Danio rerio Small ribosomal subunit protein uS10m (mrps10) [Q5SPH9]

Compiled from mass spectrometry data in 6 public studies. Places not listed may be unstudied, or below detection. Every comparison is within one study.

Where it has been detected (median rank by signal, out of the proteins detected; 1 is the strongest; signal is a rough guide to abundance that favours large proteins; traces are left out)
- larval trunk — #2600 of 5700 (1 study)
- PAC2 cells — #2900 of 6400 (1 study)
- liver — #3100 of 5200 (1 study)
- ventricle — #3100 of 5000 (1 study)
- embryo — #3500 of 5700 (2 studies, 2500 to 4600)

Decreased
- zebrafish PAC2 embryonic cell line cultured cells; day 18 (early stationary phase) vs day 7 (mid-exponential phase): 1.6-fold (n=3)